# CYFIP2 (Cytoplasmic FMR1-interacting protein), Bos taurus

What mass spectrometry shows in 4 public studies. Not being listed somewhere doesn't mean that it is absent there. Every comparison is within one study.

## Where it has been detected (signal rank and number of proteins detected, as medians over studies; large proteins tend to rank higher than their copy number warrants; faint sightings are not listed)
* arcuate nucleus | #290 of 4300 (1 study)
* cerebral cortex | #320 of 1200 (1 study)
* kidney | #880 of 5200 (1 study)
* rumen epithelium | #860 of 3000 (1 study)